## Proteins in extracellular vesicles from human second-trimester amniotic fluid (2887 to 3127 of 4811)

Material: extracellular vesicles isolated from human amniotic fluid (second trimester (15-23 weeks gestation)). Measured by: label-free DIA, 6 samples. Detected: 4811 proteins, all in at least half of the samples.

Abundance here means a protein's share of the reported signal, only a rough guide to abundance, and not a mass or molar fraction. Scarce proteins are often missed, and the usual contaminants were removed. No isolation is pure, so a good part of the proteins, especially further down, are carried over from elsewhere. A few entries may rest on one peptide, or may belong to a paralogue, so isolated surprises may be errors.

LMTK2: 8.6 ppm, known location: membrane; SCP2: 8.6 ppm, known location: peroxisome and cytoplasm; STRN: 8.6 ppm, known location: cytoplasm and membrane; DYNLT1: 8.6 ppm, known location: Golgi and cytoplasm; MFSD1: 8.6 ppm, known location: lysosome; ADAMTSL3: 8.6 ppm, known location: secreted and extracellular space; HTATIP2: 8.6 ppm, known location: cytoplasm; ABCA12: 8.6 ppm, known location: cytoplasmic vesicle and secretory vesicle membrane; JMJD8: 8.6 ppm, known location: endoplasmic reticulum and cytoplasm; GUCD1: 8.6 ppm; EXOC5: 8.6 ppm, known location: cytoplasm and midbody; PHB1: 8.6 ppm, known location: mitochondrion and nucleus; CIBAR2: 8.6 ppm, known location: cytoplasm and cytoskeleton; DOCK5: 8.5 ppm, known location: cytoplasm and cell membrane.
TMEM63A: 8.5 ppm, known location: lysosome and early endosome membrane; SPTBN2: 8.5 ppm, known location: cytoplasm and cytoskeleton; IGLV4-69: 8.5 ppm, known location: secreted and cell membrane; SSBP1: 8.5 ppm, known location: mitochondrion; BCAT2: 8.5 ppm, known location: mitochondrion; B9D2: 8.5 ppm, known location: cytoplasm and cytoskeleton; IGDCC4: 8.5 ppm, known location: cell membrane; UMPS: 8.5 ppm; CXCL14: 8.5 ppm, known location: secreted; PHKB: 8.5 ppm, known location: cell membrane; ARL6IP5: 8.5 ppm, known location: endoplasmic reticulum and cell membrane; IGLV5-39: 8.5 ppm, known location: secreted and cell membrane; ATXN10: 8.5 ppm, known location: cytoplasm and perinuclear region; FAM234A: 8.5 ppm, known location: membrane.
LSM7: 8.4 ppm, known location: nucleus; H2AC21: 8.4 ppm, known location: nucleus and chromosome; SLC7A4: 8.4 ppm, known location: membrane; HINT3: 8.4 ppm, known location: cytoplasm and nucleus; ITGB2: 8.4 ppm, known location: cell membrane and membrane raft; MATR3: 8.4 ppm, known location: nucleus; SLC29A1: 8.4 ppm, known location: basolateral cell membrane and apical cell membrane; SLCO2B1: 8.4 ppm, known location: cell membrane and basal cell membrane; HTRA4: 8.4 ppm, known location: secreted; TBC1D10B: 8.4 ppm, known location: cytoplasm and cell membrane; RNLS: 8.4 ppm, known location: secreted; FKRP: 8.4 ppm, known location: Golgi and secreted; RPA2: 8.4 ppm, known location: nucleus and pml body; OTULIN: 8.4 ppm, known location: cytoplasm.
THG1L: 8.4 ppm, known location: cytoplasm and mitochondrion; GRB7: 8.4 ppm, known location: cytoplasm and cell junction; GSDMA: 8.3 ppm, known location: cytoplasm and perinuclear region; SYK: 8.3 ppm, known location: cell membrane and cytoplasm; GMPR2: 8.3 ppm; NUBP1: 8.3 ppm, known location: cytoplasm and nucleus; MSRA: 8.3 ppm, known location: mitochondrion and cytoplasm; TRAPPC2L: 8.3 ppm, known location: cytoplasm and perinuclear region; HK3: 8.3 ppm; SUCLA2: 8.3 ppm, known location: mitochondrion; LSM6: 8.3 ppm, known location: cytoplasm and nucleus; ELAVL1: 8.3 ppm, known location: cytoplasm and nucleus; RELA: 8.3 ppm, known location: nucleus and cytoplasm; ATP13A4: 8.3 ppm, known location: early endosome membrane and late endosome membrane.
PROZ: 8.2 ppm, known location: secreted; EIF3G: 8.2 ppm, known location: cytoplasm and nucleus; SLC5A2: 8.2 ppm, known location: apical cell membrane; IGLV5-45: 8.2 ppm, known location: secreted and cell membrane; CDH17: 8.2 ppm, known location: cell membrane; ERVH48-1: 8.2 ppm, known location: secreted; CYCS: 8.2 ppm, known location: mitochondrion; SCUBE3: 8.2 ppm, known location: secreted and cell surface; PRKAB1: 8.2 ppm; DNM1L: 8.1 ppm, known location: cytoplasm and cytosol; STAT2: 8.1 ppm, known location: cytoplasm and nucleus; NUP43: 8.1 ppm, known location: chromosome and centromere; ARRB1: 8.1 ppm, known location: cytoplasm and nucleus; UAP1: 8.1 ppm, known location: cytoplasm and cytosol.
CZIB: 8.1 ppm; SUB1: 8.1 ppm, known location: nucleus; GRK2: 8.1 ppm, known location: cytoplasm and cell membrane; B4GALT3: 8.1 ppm, known location: Golgi; SPNS1: 8.1 ppm, known location: lysosome and mitochondrion; UGT1A7: 8.1 ppm, known location: endoplasmic reticulum; ALDH18A1: 8.1 ppm, known location: mitochondrion; ZNF185: 8.1 ppm, known location: cytoplasm and cytoskeleton; EFL1: 8.1 ppm; TATDN1: 8.1 ppm, known location: nucleus; NUDT4: 8.1 ppm, known location: cytoplasm; INHBA: 8.1 ppm, known location: secreted; TRHDE: 8.1 ppm, known location: membrane; MB: 8.1 ppm, known location: cytoplasm and sarcoplasm.
CRYZL1: 8.1 ppm, known location: early endosome; PKP1: 8.1 ppm, known location: cell junction and desmosome; TMOD3: 8.1 ppm, known location: cytoplasm and cytoskeleton; ITGB1BP1: 8 ppm, known location: nucleus and cytoplasm; SMU1: 8 ppm, known location: cytoplasm and nucleus; CES2: 8 ppm, known location: endoplasmic reticulum; NME3: 8 ppm, known location: mitochondrion and cytoplasm; PPT2: 8 ppm, known location: lysosome; SPINT2: 8 ppm, known location: cell membrane and cytoplasm; DCTN4: 8 ppm, known location: cytoplasm and cytoskeleton; DCTN2: 8 ppm, known location: cytoplasm and cytoskeleton; NDST2: 8 ppm, known location: Golgi; PAMR1: 8 ppm, known location: secreted; PDIA4: 8 ppm, known location: endoplasmic reticulum and melanosome.
PCYOX1L: 8 ppm, known location: secreted; SLC34A3: 8 ppm, known location: apical cell membrane; IFT57: 8 ppm, known location: cell projection and cilium; SACM1L: 7.9 ppm, known location: endoplasmic reticulum and Golgi; NDUFS2: 7.9 ppm, known location: mitochondrion; CASP1: 7.9 ppm, known location: cytoplasm and cell membrane; CTDSP2: 7.9 ppm, known location: nucleus; CTBS: 7.9 ppm, known location: lysosome; ILDR1: 7.9 ppm, known location: cell membrane and cell junction; PAPSS1: 7.9 ppm; NAP1L4: 7.9 ppm, known location: nucleus and cytoplasm; ST6GALNAC6: 7.9 ppm, known location: Golgi; ERLIN2: 7.9 ppm, known location: endoplasmic reticulum; FAHD2A: 7.9 ppm, known location: mitochondrion.
CUL4A: 7.9 ppm; GTPBP1: 7.9 ppm, known location: cytoplasm; IDH3A: 7.9 ppm, known location: mitochondrion; GGTLC2: 7.9 ppm; CD151: 7.9 ppm, known location: cell membrane; SAMHD1: 7.9 ppm, known location: nucleus and chromosome; ATG7: 7.9 ppm, known location: cytoplasm and preautophagosomal structure; APOBEC2: 7.9 ppm; SULT1C2: 7.9 ppm, known location: cytoplasm and lysosome; FBXO3: 7.9 ppm, known location: nucleus; VSNL1: 7.8 ppm; PCDH12: 7.8 ppm, known location: cell membrane and cell junction; IFT20: 7.8 ppm, known location: Golgi and cytoplasm; TCAF1: 7.8 ppm, known location: cell membrane.
STRADB: 7.8 ppm, known location: nucleus and cytoplasm; NTMT1: 7.8 ppm, known location: nucleus; SLC49A4: 7.8 ppm, known location: lysosome; EXOC7: 7.8 ppm, known location: cytoplasm and cytosol; NIBAN1: 7.8 ppm, known location: cytoplasm and membrane; MINK1: 7.8 ppm, known location: cytoplasm and postsynaptic density; CNNM3: 7.8 ppm, known location: cell membrane; INPP1: 7.8 ppm; HGD: 7.8 ppm; TOP1: 7.8 ppm, known location: nucleus and nucleolus; TPST2: 7.8 ppm, known location: Golgi; PCDHGC3: 7.7 ppm, known location: cell membrane; VPS33A: 7.7 ppm, known location: cytoplasmic vesicle and late endosome membrane; FCN2: 7.7 ppm, known location: secreted.
FUT8: 7.7 ppm, known location: Golgi; PTPN3: 7.7 ppm, known location: cell membrane and cytoplasm; API5: 7.7 ppm, known location: nucleus and cytoplasm; IL1R1: 7.7 ppm, known location: membrane and cell membrane; ATG16L1: 7.7 ppm, known location: cytoplasm and preautophagosomal structure membrane; CSNK1G1: 7.7 ppm, known location: cytoplasm; EIF4G2: 7.7 ppm; IFT56: 7.7 ppm, known location: cell projection and cilium; TRA2A: 7.7 ppm, known location: nucleus; PCCA: 7.7 ppm, known location: mitochondrion; PSMD10: 7.7 ppm, known location: cytoplasm and nucleus; RPS17: 7.7 ppm, known location: cytoplasm and nucleus; CDH11: 7.7 ppm, known location: cell membrane; CDK16: 7.6 ppm, known location: cytoplasm and cytoplasmic vesicle.
NOMO3/NOMO1/NOMO2: 7.6 ppm, known location: endoplasmic reticulum; DDX17: 7.6 ppm, known location: nucleus and nucleolus; FH: 7.6 ppm, known location: mitochondrion and cytoplasm; TMPRSS11E: 7.6 ppm, known location: cell membrane and secreted; CLCA4: 7.6 ppm, known location: cell membrane and apical cell membrane; SEPHS2: 7.6 ppm; SPP1: 7.6 ppm, known location: secreted; ATG4B: 7.6 ppm, known location: cytoplasm and cytosol; ASNS: 7.6 ppm; SIDT2: 7.6 ppm, known location: lysosome and cell membrane; RBMX: 7.6 ppm, known location: nucleus; DKC1: 7.6 ppm, known location: nucleus and nucleolus; PGC: 7.6 ppm, known location: secreted; PNKD: 7.6 ppm, known location: cell membrane and mitochondrion.
LUC7L2: 7.6 ppm, known location: nucleus and nucleoplasm; PCTP: 7.6 ppm, known location: cytoplasm; MAOA: 7.6 ppm, known location: mitochondrion; SEH1L: 7.6 ppm, known location: chromosome and centromere; PPM1B: 7.5 ppm, known location: cytoplasm and cytosol; ADAMTS2: 7.5 ppm, known location: secreted and extracellular space; SPR: 7.5 ppm, known location: cytoplasm; HNRNPUL1: 7.5 ppm, known location: nucleus; CPNE2: 7.5 ppm, known location: cytoplasm and nucleus; STAT5B: 7.5 ppm, known location: cytoplasm and nucleus; PIP4K2C: 7.5 ppm, known location: endoplasmic reticulum and cytoplasm; ROCK1: 7.5 ppm, known location: cytoplasm and cytoskeleton; CLUAP1: 7.5 ppm, known location: cell projection and cilium; PACS1: 7.5 ppm, known location: Golgi.
SCYL2: 7.5 ppm, known location: cytoplasmic vesicle and clathrin-coated vesicle; FAM20C: 7.5 ppm, known location: Golgi and secreted; RAD23A: 7.5 ppm, known location: nucleus; MSTN: 7.5 ppm, known location: secreted; COLEC10: 7.5 ppm, known location: secreted and Golgi; PGGT1B: 7.5 ppm; GNA14: 7.5 ppm; DENND10P1/DENND10: 7.5 ppm, known location: late endosome; RPN1: 7.5 ppm, known location: endoplasmic reticulum and melanosome; IGDCC3: 7.5 ppm, known location: membrane; DIAPH2: 7.5 ppm, known location: cytoplasm and cytosol; MAGED2: 7.5 ppm; ARFGAP2: 7.5 ppm, known location: cytoplasm and Golgi; CPOX: 7.5 ppm, known location: mitochondrion.
DEPTOR: 7.4 ppm, known location: lysosome; PLEKHF2: 7.4 ppm, known location: early endosome membrane and endoplasmic reticulum; CRMP1: 7.4 ppm, known location: cytoplasm and cytoskeleton; TAC3: 7.4 ppm, known location: secreted; RGN: 7.4 ppm, known location: cytoplasm; MCM2: 7.4 ppm, known location: nucleus and chromosome; GPC1: 7.4 ppm, known location: cell membrane and endosome; LPL: 7.4 ppm, known location: cell membrane and secreted; APAF1: 7.4 ppm, known location: cytoplasm; ABCA5: 7.4 ppm, known location: Golgi and lysosome; RBKS: 7.4 ppm, known location: cytoplasm and nucleus; NRP2: 7.4 ppm, known location: membrane and secreted; MAP2K3: 7.4 ppm; TP53I3: 7.4 ppm.
TMED3: 7.4 ppm, known location: endoplasmic reticulum and Golgi; PTK6: 7.4 ppm, known location: cytoplasm and nucleus; TREX2: 7.4 ppm, known location: nucleus; ADPRS: 7.4 ppm, known location: nucleus and cytoplasm; MARVELD3: 7.4 ppm, known location: membrane and cell junction; MTOR: 7.4 ppm, known location: lysosome and endoplasmic reticulum; PTPRG: 7.4 ppm, known location: membrane; SEMA3F: 7.4 ppm, known location: secreted; ACSS2: 7.3 ppm, known location: cytoplasm and cytosol; HLA-B: 7.3 ppm, known location: cell membrane and endoplasmic reticulum; RRAGB/RRAGA: 7.3 ppm, known location: cytoplasm and lysosome; TTC7A: 7.3 ppm, known location: cytoplasm and cell membrane; SLITRK5: 7.3 ppm, known location: membrane; RTKN: 7.3 ppm.
ATP13A3: 7.3 ppm, known location: recycling endosome membrane and early endosome membrane; CYTH3/CYTH2: 7.3 ppm, known location: cytoplasm and cytosol; USP12: 7.3 ppm, known location: nucleus and cytoplasm; PYCR3: 7.3 ppm, known location: cytoplasm; IFT122: 7.3 ppm, known location: cell projection and cilium; RPTN: 7.3 ppm, known location: secreted and extracellular space; ASPN: 7.3 ppm, known location: secreted and extracellular space; WDR82: 7.3 ppm, known location: nucleus and chromosome; SMC1A: 7.3 ppm, known location: nucleus and chromosome; PTX3: 7.3 ppm, known location: secreted; SRP68: 7.3 ppm, known location: cytoplasm and nucleus; ELAPOR1: 7.3 ppm, known location: cell membrane and late endosome membrane; CHI3L1: 7.2 ppm, known location: secreted and extracellular space; WIPF2: 7.2 ppm, known location: cytoplasm and cytoskeleton.
FCGR2A/FCGR2C: 7.2 ppm, known location: cell membrane; LAPTM4A: 7.2 ppm, known location: endomembrane system; PCOLCE2: 7.2 ppm, known location: secreted.